## Uncharacterized protein (LDBPK_010130), Leishmania donovani

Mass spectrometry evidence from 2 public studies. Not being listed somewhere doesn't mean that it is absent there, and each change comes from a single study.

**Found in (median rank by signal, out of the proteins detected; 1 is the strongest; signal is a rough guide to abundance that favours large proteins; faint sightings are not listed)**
- axenic amastigotes: no. 1500 of 2500 (1 study)
- cultured cells: no. 3800 of 5900 (1 study)

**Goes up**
- Leishmania donovani ornithine decarboxylase deletion (del-odc) promastigotes | 24 h putrescine starvation vs putrescine-supplemented 0 h | 1.4x (n=3)
- Leishmania donovani spermidine synthase deletion (del-spdsyn) promastigotes | 24 h spermidine starvation vs spermidine-supplemented 0 h | 1.9x (n=3)